**Mus musculus Ccl1 – C-C motif chemokine 1 [P10146]**

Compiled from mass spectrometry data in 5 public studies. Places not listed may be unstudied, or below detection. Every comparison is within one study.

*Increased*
FOXK1 overexpression vs empty vector, both activated with CD3/CD28 for 24 h [primary CD4+ T cells from mice transduced with a Foxk1 vector vs primary CD4+ T cells from mice transduced with an empty vector]: 2.1-fold (n=4)
CD3/CD28 activation for 24 h vs non-stimulated, empty vector [primary CD4+ T cells from mice transduced with an empty vector]: 14-fold (n=4)
CD3/CD28 activation for 48 h vs non-stimulated, empty vector [primary CD4+ T cells from mice transduced with an empty vector]: 12-fold (n=4)
D-alpha-hydroxybutyrate vs control [activated CD8+ T cells isolated from spleen and lymph nodes of mice]: quantified only in DAHB (n=3)
4.5 h anti-CD3 restimulation vs IL-2 only, wild type [in vitro activated cytotoxic T lymphocytes from mouse, maintained in IL-2]: 49-fold (n=4)
TCR restimulation (4 h) vs unstimulated [cytotoxic CD8+ T cells (CTL) generated in culture from P14 TCR-transgenic mouse lymphocytes]: quantified only in TCR 4 h (n=3)
anti-CD3 restimulation (4.5 h) vs IL-2 maintained unstimulated, both untreated [mouse cytotoxic T lymphocytes (CD8+ effector T cells) expanded in culture]: 41-fold (n=4)

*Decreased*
Usp30 knockout vs wild type, both restimulated with anti-CD3 for 4.5 h [in vitro activated cytotoxic T lymphocytes from mouse, maintained in IL-2]: 3.4-fold (n=4)
cycloheximide vs none, during 4.5 h anti-CD3 restimulation, wild type [in vitro activated cytotoxic T lymphocytes from mouse, maintained in IL-2]: 46-fold (n=4)
cycloheximide vs none, during 4.5 h anti-CD3 restimulation, Usp30 knockout [in vitro activated cytotoxic T lymphocytes from mouse, maintained in IL-2]: 55-fold (n=4)
doxycycline (4.5 h) vs untreated, both restimulated with anti-CD3 [mouse cytotoxic T lymphocytes (CD8+ effector T cells) expanded in culture]: 6.3-fold (n=4)
actinomycin D vs DMSO in anti-CD3-stimulated cells (4 h) [in vitro-differentiated OT-I effector cytotoxic T lymphocytes from mouse splenocytes]: 22-fold (n=4)